## Sulfotransferase 6B1 (sult6b1), Danio rerio

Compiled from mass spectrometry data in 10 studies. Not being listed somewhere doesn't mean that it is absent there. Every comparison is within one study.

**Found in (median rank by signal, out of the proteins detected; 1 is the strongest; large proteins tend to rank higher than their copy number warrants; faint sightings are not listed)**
  larva: rank 990 of 6000 (1 study)
  PAC2 cells: rank 1100 of 6400 (1 study)
  brain: rank 400 of 800 (1 study)
  gastrointestinal tract: rank 620 of 1700 (1 study)
  endothelial cells: rank 810 of 2000 (1 study)
  embryo: rank 2000 of 7700 (1 study)
  larval trunk: rank 1900 of 5700 (1 study)
  sperm: rank 1900 of 4700 (1 study)
  liver: rank 2000 of 5200 (1 study)
  atrium: rank 2500 of 5300 (1 study)
  ventricle: rank 3100 of 5000 (1 study)